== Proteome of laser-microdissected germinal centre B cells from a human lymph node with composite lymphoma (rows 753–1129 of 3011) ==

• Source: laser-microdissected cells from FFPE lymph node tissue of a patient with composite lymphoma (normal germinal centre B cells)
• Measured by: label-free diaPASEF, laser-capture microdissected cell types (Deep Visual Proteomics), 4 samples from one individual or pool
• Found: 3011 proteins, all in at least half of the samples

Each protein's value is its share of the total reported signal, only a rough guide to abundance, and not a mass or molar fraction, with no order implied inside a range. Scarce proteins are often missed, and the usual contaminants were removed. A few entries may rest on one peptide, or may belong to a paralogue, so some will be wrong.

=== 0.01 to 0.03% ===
• ABI1 (Abl interactor 1)
• ABI3 (ABI gene family member 3)
• ACAP1 (Arf-GAP with coiled-coil, ANK repeat and PH domain-containing protein 1)
• ACO1 (Cytoplasmic aconitate hydratase)
• ACOT9 (Acyl-coenzyme A thioesterase 9, mitochondrial)
• ACP1 (Low molecular weight phosphotyrosine protein phosphatase)
• ADPRS (ADP-ribosylhydrolase ARH3)
• ADRM1 (Proteasomal ubiquitin receptor ADRM1)
• AHNAK (Neuroblast differentiation-associated protein AHNAK)
• ALDOC (Fructose-bisphosphate aldolase C)
• ALOX5 (Polyunsaturated fatty acid 5-lipoxygenase)
• ANP32B (Acidic leucine-rich nuclear phosphoprotein 32 family member B)
• AQR (RNA helicase aquarius)
• ARGLU1 (Arginine and glutamate-rich protein 1)
• ARHGAP1 (Rho GTPase-activating protein 1)
• ARHGAP25 (Rho GTPase-activating protein 25)
• ARHGAP45 (Rho GTPase-activating protein 45)
• ARHGEF1 (Rho guanine nucleotide exchange factor 1)
• ATM (Serine-protein kinase ATM)
• ATP2A2 (Sarcoplasmic/endoplasmic reticulum calcium ATPase 2)
• ATP5PB (ATP synthase peripheral stalk subunit b, mitochondrial)
• ATP6V1B2 (V-type proton ATPase subunit B, brain isoform)
• ATP6V1E1 (V-type proton ATPase subunit E 1)
• BACC1 (BPTF-associated chromatin complex component 1)
• BCAS2 (Pre-mRNA-splicing factor SPF27)
• CALD1 (Caldesmon)
• CAPN1 (Calpain-1 catalytic subunit)
• CD74 (HLA class II histocompatibility antigen gamma chain)
• CDC42 (Cell division control protein 42 homolog)
• CGGBP1 (CGG triplet repeat-binding protein 1)
• CHD3/CHD4 (Chromodomain-helicase-DNA-binding protein 3)
• CHTOP (Chromatin target of PRMT1 protein)
• CKAP4 (Cytoskeleton-associated protein 4)
• CLU (Clusterin)
• CNP (2',3'-cyclic-nucleotide 3'-phosphodiesterase)
• CNPY3 (Protein canopy homolog 3)
• COL4A2 (Collagen alpha-2(IV) chain)
• CORO1B (Coronin-1B)
• COX4I1 (Cytochrome c oxidase subunit 4 isoform 1, mitochondrial)
• COX5B (Cytochrome c oxidase subunit 5B, mitochondrial)
• CPNE1 (Copine-1)
• CRIP1 (Cysteine-rich protein 1)
• CRKL (Crk-like protein)
• CRYZ (Quinone oxidoreductase)
• CSE1L (Exportin-2)
• CSNK2A1 (Casein kinase II subunit alpha)
• CSTF1 (Cleavage stimulation factor subunit 1)
• CUTA (Protein CutA)
• CYB5R3 (NADH-cytochrome b5 reductase 3)
• CYC1 (Cytochrome c1, heme protein, mitochondrial)
• DARS1 (Aspartate--tRNA ligase, cytoplasmic)
• DDB1 (DNA damage-binding protein 1)
• DDX23 (Probable ATP-dependent RNA helicase DDX23)
• DDX42 (ATP-dependent RNA helicase DDX42)
• DLAT (Dihydrolipoyllysine-residue acetyltransferase component of pyruvate dehydrogenase complex, mitochondrial)
• DNAJA1 (DnaJ homolog subfamily A member 1)
• DNAJC8 (DnaJ homolog subfamily C member 8)
• DOCK2 (Dedicator of cytokinesis protein 2)
• DRG1 (Developmentally-regulated GTP-binding protein 1)
• DUT (Deoxyuridine 5'-triphosphate nucleotidohydrolase, mitochondrial)
• ECHDC1 (Ethylmalonyl-CoA decarboxylase)
• EIF2S1 (Eukaryotic translation initiation factor 2 subunit 1)
• EIF3B (Eukaryotic translation initiation factor 3 subunit B)
• EIF3F (Eukaryotic translation initiation factor 3 subunit F)
• EIF3H (Eukaryotic translation initiation factor 3 subunit H)
• EIF3M (Eukaryotic translation initiation factor 3 subunit M)
• EIF4B (Eukaryotic translation initiation factor 4B)
• EIF4E (Eukaryotic translation initiation factor 4E)
• EIF6 (Eukaryotic translation initiation factor 6)
• EVL (Ena/VASP-like protein)
• FAM98B (Protein FAM98B)
• FBLL1 (RNA 2'-O-methyltransferase FBLL1)
• FBN1 (Fibrillin-1)
• FGB (Fibrinogen beta chain)
• FKBP4 (Peptidyl-prolyl cis-trans isomerase FKBP4)
• FLNB (Filamin-B)
• GALM (Galactose mutarotase)
• GATAD2B (Transcriptional repressor p66-beta)
• GATD3 (Glutamine amidotransferase-like class 1 domain-containing protein 3, mitochondrial)
• GBP1/GBP2 (Guanylate-binding protein 1)
• GCN1 (Stalled ribosome sensor GCN1)
• GFUS (GDP-L-fucose synthase)
• GLRX3 (Glutaredoxin-3)
• GLS (Glutaminase kidney isoform, mitochondrial)
• GOT1 (Aspartate aminotransferase, cytoplasmic)
• GRIPAP1 (GRIP1-associated protein 1)
• HDAC1/HDAC2 (Histone deacetylase 1)
• HLA-B (HLA class I histocompatibility antigen, B alpha chain)
• HLA-DOA (HLA class II histocompatibility antigen, DO alpha chain)
• HLA-DOB (HLA class II histocompatibility antigen, DO beta chain)
• HMGN1 (Non-histone chromosomal protein HMG-14)
• HP (Haptoglobin)
• HSPH1 (Heat shock protein 105 kDa)
• HTATSF1 (17S U2 SnRNP complex component HTATSF1)
• IGKC (Immunoglobulin kappa constant)
• IK (Protein Red)
• IKZF3 (Zinc finger protein Aiolos)
• ILKAP (Integrin-linked kinase-associated serine/threonine phosphatase 2C)
• ISG20 (Interferon-stimulated gene 20 kDa protein)
• ITPR3 (Inositol 1,4,5-trisphosphate-gated calcium channel ITPR3)
• LETM1 (Mitochondrial proton/calcium exchanger protein)
• LGALS1 (Galectin-1)
• LRPPRC (Leucine-rich PPR motif-containing protein, mitochondrial)
• MAGOHB (Protein mago nashi homolog 2)
• MAP1A (Microtubule-associated protein 1A)
• MAP4 (Microtubule-associated protein 4)
• MAPK3/MAPK1 (Mitogen-activated protein kinase 3)
• MARCKSL1 (MARCKS-related protein)
• MARS1 (Methionine--tRNA ligase, cytoplasmic)
• MCM4 (DNA replication licensing factor MCM4)
• MCM6 (DNA replication licensing factor MCM6)
• MEPCE (7SK snRNA methylphosphate capping enzyme)
• MFAP1 (Microfibrillar-associated protein 1)
• MTAP (S-methyl-5'-thioadenosine phosphorylase)
• MTCH2 (Mitochondrial carrier homolog 2)
• MTHFD1 (C-1-tetrahydrofolate synthase, cytoplasmic)
• MTPN (Myotrophin)
• MX2 (Interferon-induced GTP-binding protein Mx2)
• MYO1G (Unconventional myosin-Ig)
• NAMPT (Nicotinamide phosphoribosyltransferase)
• NANS (N-acetylneuraminate-9-phosphate synthase)
• NAP1L4 (Nucleosome assembly protein 1-like 4)
• NAT10 (RNA cytidine acetyltransferase)
• NCEH1 (Neutral cholesterol ester hydrolase 1)
• NDUFA13 (NADH dehydrogenase [ubiquinone] 1 alpha subcomplex subunit 13)
• NDUFS1 (NADH-ubiquinone oxidoreductase 75 kDa subunit, mitochondrial)
• NDUFS3 (NADH dehydrogenase [ubiquinone] iron-sulfur protein 3, mitochondrial)
• NHERF1 (Na(+)/H(+) exchange regulatory cofactor NHE-RF1)
• NNT (NAD(P) transhydrogenase, mitochondrial)
• NOLC1 (Nucleolar and coiled-body phosphoprotein 1)
• NPEPPS (Puromycin-sensitive aminopeptidase)
• NSF (Vesicle-fusing ATPase)
• NUDC (Nuclear migration protein nudC)
• NUP210 (Nuclear pore membrane glycoprotein 210)
• OGA (Protein O-GlcNAcase)
• OSGEP (tRNA N6-adenosine threonylcarbamoyltransferase)
• OXSR1 (Serine/threonine-protein kinase OSR1)
• PAICS (Bifunctional phosphoribosylaminoimidazole carboxylase/phosphoribosylaminoimidazole succinocarboxamide synthetase)
• PARVG (Gamma-parvin)
• PCNP (PEST proteolytic signal-containing nuclear protein)
• PDCD10 (Programmed cell death protein 10)
• PDCD11 (Protein RRP5 homolog)
• PDHB (Pyruvate dehydrogenase E1 component subunit beta, mitochondrial)
• PDIA4 (Protein disulfide-isomerase A4)
• PFDN2 (Prefoldin subunit 2)
• PFKP (ATP-dependent 6-phosphofructokinase, platelet type)
• PGK2 (Phosphoglycerate kinase 2)
• PHPT1 (14 kDa phosphohistidine phosphatase)
• PLIN3 (Perilipin-3)
• PLPBP (Pyridoxal phosphate homeostasis protein)
• POLR2A (DNA-directed RNA polymerase II subunit RPB1)
• PPP1CC (Serine/threonine-protein phosphatase PP1-gamma catalytic subunit)
• PRDX6 (Peroxiredoxin-6)
• PRKACA/PRKACB (cAMP-dependent protein kinase catalytic subunit alpha)
• PRMT1 (Protein arginine N-methyltransferase 1)
• PSMB4 (Proteasome subunit beta type-4)
• PSMC2 (26S proteasome regulatory subunit 7)
• PSMC6 (26S proteasome regulatory subunit 10B)
• PSMD1 (26S proteasome non-ATPase regulatory subunit 1)
• PSMD13 (26S proteasome non-ATPase regulatory subunit 13)
• PTPN7 (Tyrosine-protein phosphatase non-receptor type 7)
• QDPR (Dihydropteridine reductase)
• RAB13/RAB8A/RAB10/… (Ras-related protein Rab-13)
• RAB14 (Ras-related protein Rab-14)
• RAB21 (Ras-related protein Rab-21)
• RAB7A (Ras-related protein Rab-7a)
• RAD50 (DNA repair protein RAD50)
• RBM12 (RNA-binding protein 12)
• RBM4B/RBM4 (RNA-binding protein 4B)
• RCC2 (Protein RCC2)
• RECQL (ATP-dependent DNA helicase Q1)
• RETREG3 (Reticulophagy regulator 3)
• RGS10 (Regulator of G-protein signaling 10)
• RNASE3 (Eosinophil cationic protein)
• RNASEH2C (Ribonuclease H2 subunit C)
• RPA2 (Replication protein A 32 kDa subunit)
• RPL13A (Large ribosomal subunit protein uL13)
• RPL14 (Large ribosomal subunit protein eL14)
• RPL17 (Large ribosomal subunit protein uL22)
• RPL23 (Large ribosomal subunit protein uL14)
• RPL27 (Large ribosomal subunit protein eL27)
• RPS15 (Small ribosomal subunit protein uS19)
• RPS15A (Small ribosomal subunit protein uS8)
• RPS2 (Small ribosomal subunit protein uS5)
• RPS24 (Small ribosomal subunit protein eS24)
• SAE1 (SUMO-activating enzyme subunit 1)
• SAFB (Scaffold attachment factor B1)
• SASH3 (SAM and SH3 domain-containing protein 3)
• SCO1 (Protein SCO1 homolog, mitochondrial)
• SCRN1 (Secernin-1)
• SEC24C (Protein transport protein Sec24C)
• SEPHS1 (Selenide, water dikinase 1)
• SF3B4 (Splicing factor 3B subunit 4)
• SLTM (SAFB-like transcription modulator)
• SMARCC2 (SWI/SNF complex subunit SMARCC2)
• SMC1A (Structural maintenance of chromosomes protein 1A)
• SNRNP200 (U5 small nuclear ribonucleoprotein 200 kDa helicase)
• SNRPB (Small nuclear ribonucleoprotein-associated proteins B and B')
• SNRPB2 (U2 small nuclear ribonucleoprotein B'')
• SPCS2 (Signal peptidase complex subunit 2)
• SQOR (Sulfide:quinone oxidoreductase, mitochondrial)
• SRRM1 (Serine/arginine repetitive matrix protein 1)
• SRSF11 (Serine/arginine-rich splicing factor 11)
• STOML2 (Stomatin-like protein 2, mitochondrial)
• STX7 (Syntaxin-7)
• SUCLG2 (Succinate--CoA ligase [GDP-forming] subunit beta, mitochondrial)
• SYNCRIP (Heterogeneous nuclear ribonucleoprotein Q)
• TBCB (Tubulin-folding cofactor B)
• TMED10 (Transmembrane emp24 domain-containing protein 10)
• TNKS (Poly [ADP-ribose] polymerase tankyrase-1)
• TNPO2/TNPO1 (Transportin-2)
• TOR1AIP1 (Torsin-1A-interacting protein 1)
• TPM2 (Tropomyosin beta chain)
• TRAPPC3 (Trafficking protein particle complex subunit 3)
• TTLL12 (Tubulin--tyrosine ligase-like protein 12)
• TTR (Transthyretin)
• TUBB2A/TUBB2B (Tubulin beta-2A chain)
• TUBG1 (Tubulin gamma-1 chain)
• TXNDC17 (Thioredoxin domain-containing protein 17)
• U2SURP (U2 snRNP-associated SURP motif-containing protein)
• UBA2 (SUMO-activating enzyme subunit 2)
• UGGT1 (UDP-glucose:glycoprotein glucosyltransferase 1)
• UGP2 (UTP--glucose-1-phosphate uridylyltransferase)
• UNC45A (Protein unc-45 homolog A)
• USP7 (Ubiquitin carboxyl-terminal hydrolase 7)
• VAT1 (Synaptic vesicle membrane protein VAT-1 homolog)
• VTA1 (Vacuolar protein sorting-associated protein VTA1 homolog)
• WDR43 (WD repeat-containing protein 43)
• YARS1 (Tyrosine--tRNA ligase, cytoplasmic)
• ZAP70/SYK (Tyrosine-protein kinase ZAP-70)
• ZC3H4 (Zinc finger CCCH domain-containing protein 4)
• ZC3HAV1 (Zinc finger CCCH-type antiviral protein 1)

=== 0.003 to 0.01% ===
• ABCE1 (ATP-binding cassette sub-family E member 1)
• ACSF3 (Malonate--CoA ligase ACSF3, mitochondrial)
• ADH5 (Alcohol dehydrogenase class-3)
• AIFM1 (Apoptosis-inducing factor 1, mitochondrial)
• ALG1 (Chitobiosyldiphosphodolichol beta-mannosyltransferase)
• ARHGAP4 (Rho GTPase-activating protein 4)
• ARHGEF2 (Rho guanine nucleotide exchange factor 2)
• ARL6IP5 (PRA1 family protein 3)
• ATP5PF (ATP synthase peripheral stalk subunit F6, mitochondrial)
• BSG (Basigin)
• CACYBP (Calcyclin-binding protein)
• CAD (Multifunctional protein CAD)
• CARM1 (Histone-arginine methyltransferase CARM1)
• CCDC50 (Coiled-coil domain-containing protein 50)
• CCS (Copper chaperone for superoxide dismutase)
• CDC37 (Hsp90 co-chaperone Cdc37)
• CHAMP1 (Chromosome alignment-maintaining phosphoprotein 1)
• CLNS1A (Methylosome subunit pICln)
• CMAS (N-acylneuraminate cytidylyltransferase)
• CMTM7 (CKLF-like MARVEL transmembrane domain-containing protein 7)
• COL3A1 (Collagen alpha-1(III) chain)
• CPNE3 (Copine-3)
• CSNK2B (Casein kinase II subunit beta)
• CYB5B (Cytochrome b5 type B)
• CYCS (Cytochrome c)
• DDX18 (ATP-dependent RNA helicase DDX18)
• DDX24 (ATP-dependent RNA helicase DDX24)
• DLD (Dihydrolipoyl dehydrogenase, mitochondrial)
• DNM2 (Dynamin-2)
• DPP3 (Dipeptidyl peptidase 3)
• EHD4 (EH domain-containing protein 4)
• EIF4G1 (Eukaryotic translation initiation factor 4 gamma 1)
• ELF1 (ETS-related transcription factor Elf-1)
• ELK3 (ETS domain-containing protein Elk-3)
• FASN (Fatty acid synthase)
• FGA (Fibrinogen alpha chain)
• FGG (Fibrinogen gamma chain)
• FKBP1A (Peptidyl-prolyl cis-trans isomerase FKBP1A)
• FKBP5 (Peptidyl-prolyl cis-trans isomerase FKBP5)
• GART (Trifunctional purine biosynthetic protein adenosine-3)
• GCA (Grancalcin)
• GCDH (Glutaryl-CoA dehydrogenase, mitochondrial)
• GMFB (Glia maturation factor beta)
• GORASP2 (Golgi reassembly-stacking protein 2)
• GRHPR (Glyoxylate reductase/hydroxypyruvate reductase)
• HAT1 (Histone acetyltransferase type B catalytic subunit)
• HLA-DPB1 (HLA class II histocompatibility antigen, DP beta 1 chain)
• HMGN4 (High mobility group nucleosome-binding domain-containing protein 4)
• HSD17B4 (Peroxisomal multifunctional enzyme type 2)
• HSPA2 (Heat shock-related 70 kDa protein 2)
• HSPG2 (Basement membrane-specific heparan sulfate proteoglycan core protein)
• HUWE1 (E3 ubiquitin-protein ligase HUWE1)
• ILK (Scaffold protein ILK)
• IRAG2 (Inositol 1,4,5-triphosphate receptor associated 2)
• IRF9 (Interferon regulatory factor 9)
• IST1 (IST1 homolog)
• KIF5B (Kinesin-1 heavy chain)
• LMAN1 (Protein ERGIC-53)
• LRRFIP1 (Leucine-rich repeat flightless-interacting protein 1)
• LSM3 (U6 snRNA-associated Sm-like protein LSm3)
• LUC7L3 (Luc7-like protein 3)
• MCTS1 (Malignant T-cell-amplified sequence 1)
• MPG (DNA-3-methyladenine glycosylase)
• MTCH1 (Mitochondrial carrier homolog 1)
• NACA (Nascent polypeptide-associated complex subunit alpha, muscle-specific form)
• NAPA (Alpha-soluble NSF attachment protein)
• NAPRT (Nicotinate phosphoribosyltransferase)
• NDUFAF3 (NADH dehydrogenase [ubiquinone] 1 alpha subcomplex assembly factor 3)
• NDUFV1 (NADH dehydrogenase [ubiquinone] flavoprotein 1, mitochondrial)
• NDUFV2 (NADH dehydrogenase [ubiquinone] flavoprotein 2, mitochondrial)
• NEDD8 (Ubiquitin-like protein NEDD8)
• NEK9 (Serine/threonine-protein kinase Nek9)
• NSFL1C (NSFL1 cofactor p47)
• NT5DC1 (5'-nucleotidase domain-containing protein 1)
• NUCB1 (Nucleobindin-1)
• NUDCD2 (NudC domain-containing protein 2)
• NUDT21 (Cleavage and polyadenylation specificity factor subunit 5)
• OCIAD1 (OCIA domain-containing protein 1)
• PAFAH1B1 (Platelet-activating factor acetylhydrolase IB subunit beta)
• PAFAH1B2 (Platelet-activating factor acetylhydrolase IB subunit alpha2)
• PCYT1A (Choline-phosphate cytidylyltransferase A)
• PDCD6 (Programmed cell death protein 6)
• PELP1 (Proline-, glutamic acid- and leucine-rich protein 1)
• PEPD (Xaa-Pro dipeptidase)
• PFDN1 (Prefoldin subunit 1)
• PGP (Glycerol-3-phosphate phosphatase)
• PLP2 (Proteolipid protein 2)
• POLDIP3 (Polymerase delta-interacting protein 3)
• PPA2 (Inorganic pyrophosphatase 2, mitochondrial)
• PPP1R18 (Phostensin)
• PRMT5 (Protein arginine N-methyltransferase 5)
• PRPF40A (Pre-mRNA-processing factor 40 homolog A)
• PRPSAP2 (Phosphoribosyl pyrophosphate synthase-associated protein 2)
• PSMC4 (26S proteasome regulatory subunit 6B)
• PSMD4 (26S proteasome non-ATPase regulatory subunit 4)
• PSMD9 (26S proteasome non-ATPase regulatory subunit 9)
• PTPRCAP (Protein tyrosine phosphatase receptor type C-associated protein)
• PYM1 (Partner of Y14 and mago)
• RAB11FIP1 (Rab11 family-interacting protein 1)
• RAD23A/RAD23B (UV excision repair protein RAD23 homolog A)
• RBBP7 (Histone-binding protein RBBP7)
• RCSD1 (CapZ-interacting protein)
• RIPOR2 (Rho family-interacting cell polarization regulator 2)
• RNF126 (E3 ubiquitin-protein ligase RNF126)
• RPL10 (Large ribosomal subunit protein uL16)
• RPL34 (Large ribosomal subunit protein eL34)
• RPRD1B (Regulation of nuclear pre-mRNA domain-containing protein 1B)
• S100A9 (Protein S100-A9)
• SAFB2 (Scaffold attachment factor B2)
• SDHA (Succinate dehydrogenase [ubiquinone] flavoprotein subunit, mitochondrial)
• SEC23A (Protein transport protein Sec23A)
• SERPINH1 (Serpin H1)
• SF3A3 (Splicing factor 3A subunit 3)
• SFXN3 (Sideroflexin-3)
• SH3BGRL (Adapter SH3BGRL)
• SH3KBP1 (SH3 domain-containing kinase-binding protein 1)
• SKIL (Ski-like protein)
• SLC25A24 (Mitochondrial adenyl nucleotide antiporter SLC25A24)
• SMAP (Small acidic protein)
• SMARCA2/SMARCA4 (SWI/SNF-related matrix-associated actin-dependent regulator of chromatin subfamily A member 2)
• SMC3 (Structural maintenance of chromosomes protein 3)
• SMCHD1 (Structural maintenance of chromosomes flexible hinge domain-containing protein 1)
• SNAPIN (SNARE-associated protein Snapin)
• SNRPC (U1 small nuclear ribonucleoprotein C)
• SP140 (Nuclear body protein SP140)
• SRSF9 (Serine/arginine-rich splicing factor 9)
• STOM (Stomatin)
• STRBP (Spermatid perinuclear RNA-binding protein)
• SUN2 (SUN domain-containing protein 2)
• TARDBP (TAR DNA-binding protein 43)
• TFRC (Transferrin receptor protein 1)
• THYN1 (Thymocyte nuclear protein 1)
• TMX1 (Thioredoxin-related transmembrane protein 1)
• TMX4 (Thioredoxin-related transmembrane protein 4)
• TOP1 (DNA topoisomerase 1)
• TPR (Nucleoprotein TPR)
• TST (Thiosulfate sulfurtransferase)
• UBA6 (Ubiquitin-like modifier-activating enzyme 6)
• VDAC1 (Non-selective voltage-gated ion channel VDAC1)
• VDAC2 (Non-selective voltage-gated ion channel VDAC2)
• VPS4B (Vacuolar protein sorting-associated protein 4B)
• WAS (Actin nucleation-promoting factor WAS)
• WBP11 (WW domain-binding protein 11)
• WDR36 (WD repeat-containing protein 36)
• ZYX (Zyxin)